## Intermediate filament protein ifa-1 (ifa-1), Caenorhabditis elegans

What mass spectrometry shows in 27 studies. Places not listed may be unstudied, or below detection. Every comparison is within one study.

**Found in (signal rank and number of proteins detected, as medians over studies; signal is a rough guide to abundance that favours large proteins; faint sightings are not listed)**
  young adult  no. 170 of 3000 (4 studies, 79 to 400)
  whole animal  no. 220 of 4700 (4 studies, 200 to 940)
  L4 larva  no. 290 of 3800 (2 studies, 170 to 410)
  whole organism  no. 370 of 3800 (7 studies, 33 to 2300)
  whole body  no. 600 of 5100 (5 studies, 170 to 1400)
  whole body (Caenorhabditis elegans with Salmonella enterica)  no. 170 of 320 (1 study)
  gravid adult  no. 640 of 3400 (1 study)
  adult worm  no. 540 of 2100 (1 study)
  whole worm  no. 740 of 1400 (1 study)

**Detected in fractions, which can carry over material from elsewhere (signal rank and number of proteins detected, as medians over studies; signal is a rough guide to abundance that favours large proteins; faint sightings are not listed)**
  whole animal, insoluble fraction  no. 910 of 3900 (1 study)
  L4 larva, mitochondria  no. 1600 of 5900 (1 study)

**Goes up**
  day 6 vs day 0, wild type — insoluble protein aggregates from Caenorhabditis elegans — 3-fold (n=3)
  adult day 12 vs adult day 2, both control RNAi — whole adult Caenorhabditis elegans worms fed E. coli HT115 — 2.2-fold (n=5)
  200 µg/mL silica nanoparticles vs water mock control — whole 4-day-old adult Caenorhabditis elegans EG1285 unc-47p::GFP GABAergic reporter worms — 2.1-fold (n=6)

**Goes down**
  D76N β2-microglobulin expression vs control strain — whole day-5 adult Caenorhabditis elegans (smg-1 background strain PD8120) grown at 25°C — 1.6-fold (n=3)

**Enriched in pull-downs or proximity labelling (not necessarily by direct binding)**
  anti-Lys48-linked polyubiquitin IP vs anti-FLAG control IP — immunoprecipitates from wild-type Caenorhabditis elegans at day 5 of adulthood — 4.2-fold (n=3)
  GFP-BBLN-1 pull-down vs GFP alone — anti-GFP pull-downs from Caenorhabditis elegans animals grown in liquid culture — 140-fold (n=3)
  GS::RPM-1 (wild-type or ligase-dead) pull-down vs GS::GFP pull-down — mixed-stage Caenorhabditis elegans whole-animal lysates, GS-tag affinity purifications — 2.9-fold (n=6)